Sus scrofa CCNK, Cyclin K

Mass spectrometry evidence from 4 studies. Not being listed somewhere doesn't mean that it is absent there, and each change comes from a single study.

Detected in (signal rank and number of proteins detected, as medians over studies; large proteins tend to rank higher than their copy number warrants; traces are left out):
• pancreatic ductal organoids [no. 2600 of 8300 (1 study)]
• endometrium [no. 3300 of 5100 (1 study)]
• liver [no. 3900 of 5600 (1 study)]
• pancreas [no. 4500 of 6900 (1 study)]